# Spermine/spermidine synthase (NCU04698) in Neurospora crassa

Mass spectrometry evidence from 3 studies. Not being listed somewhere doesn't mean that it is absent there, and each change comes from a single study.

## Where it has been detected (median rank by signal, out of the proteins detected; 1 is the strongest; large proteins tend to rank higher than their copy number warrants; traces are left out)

mycelium — #630 of 3600 (1 study)
cultured cells — #1400 of 3200 (2 studies, 1100 to 1700)
conidia — #1700 of 3600 (1 study)